## Homo sapiens MAP3K7CL – MAP3K7 C-terminal-like protein

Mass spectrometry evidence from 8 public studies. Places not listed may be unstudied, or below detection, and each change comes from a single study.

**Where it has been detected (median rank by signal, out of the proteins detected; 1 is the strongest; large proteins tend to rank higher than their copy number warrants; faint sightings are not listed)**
- neutrophils — no. 1800 of 5000 (1 study)
- interventricular septum — no. 3500 of 5400 (1 study)
- valve interstitial cells — no. 4800 of 7600 (1 study)
- kidney tubular epithelial cells — no. 5600 of 9200 (1 study)

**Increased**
- immortalized human KM155C25 skeletal muscle satellite cells | differentiation day 3 (72 h) vs proliferating myoblasts (day -1) | 1.9x (n=3)
- immortalized human KM155C25 skeletal muscle satellite cells | differentiation day 4 (96 h) vs proliferating myoblasts (day -1) | 2.9x (n=3)
- human U2OS cells | Bardoxolone vs DMSO | 1.6x (n=4)
- human WI-38 fibroblast cells | aging vs control | 3.9x

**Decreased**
- human induced pluripotent stem cells 201B7 vs human dermal fibroblasts HDF1388 in culture | iPSC 201B7 vs parental dermal fibroblasts | quantified only in Fibroblasts (n=3)